== Leucine-rich repeat transmembrane neuronal protein 2 (LRRTM2) in Homo sapiens ==

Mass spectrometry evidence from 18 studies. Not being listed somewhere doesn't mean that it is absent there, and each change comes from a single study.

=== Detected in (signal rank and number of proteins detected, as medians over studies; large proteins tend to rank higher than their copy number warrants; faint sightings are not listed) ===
* iPSC-derived dopaminergic neurons [no. 650 of 8800 (1 study)]
* cerebrospinal fluid [no. 950 of 1600 (2 studies, 920 to 990)]
* white matter [no. 3400 of 6900 (1 study)]
* cerebral cortex [no. 3400 of 6200 (2 studies, 3400 to 3500)]
* hippocampus [no. 3200 of 5300 (1 study)]
* temporal cortex [no. 3400 of 5300 (1 study)]
* CA1 region of hippocampus [no. 3600 of 5300 (1 study)]
* brain [no. 4300 of 6300 (1 study)]
* iPSC-derived neural cells [no. 5100 of 8300 (1 study)]
* prefrontal cortex [no. 5600 of 8500 (1 study)]

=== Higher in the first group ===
* 10-week cortical organoids differentiated from human induced pluripotent stem cells vs human induced pluripotent stem cells (UCLiOO017-A-1 line) | cortical organoids (IDMA medium) vs undifferentiated iPSCs | quantified only in IDMA organoid (n=3)
* 10-week cortical organoids differentiated from human induced pluripotent stem cells vs human induced pluripotent stem cells (UCLiOO017-A-1 line) | cortical organoids (BrainPhys medium) vs undifferentiated iPSCs | quantified only in BrainPhys organoid (n=3)
* human neural stem cells differentiated in culture for 14 days vs human neural stem cells in culture | 14 days of differentiation (PBS) vs undifferentiated | quantified only in PBS (n=3)
* human hiPSC-derived Ngn2-induced neurons vs human hiPSCs | Ngn2-induced neurons (18 days) vs hiPSCs | 10x (n=2)
* intact dorsal forebrain-enriched telencephalic organoids grown from human H9 embryonic stem cells | day 60 vs day 40 | 1.8x (n=3)
* human WERI-RB1 retinoblastoma cells | etoposide-resistant WERI-ETOR vs parental WERI-RB1 | quantified only in WERI-ETOR (n=5)

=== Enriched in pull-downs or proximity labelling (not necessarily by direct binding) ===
* streptavidin pull-downs of surface proximity-biotinylated proteins from human BLM melanoma cells | anti-PD-L1 proximity biotinylation pull-down vs IgG1 isotype control | 4x (n=3)
* streptavidin pull-downs from patient-derived glioblastoma culture U3017MG | surface-biotinylated capture vs control capture, hypoxia | quantified only in Surface hypoxia (n=3)

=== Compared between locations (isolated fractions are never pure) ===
* cortical brain tissue of healthy adult humans | isolated cerebral vessels vs bulk cortical tissue | 3.5x lower (n=4)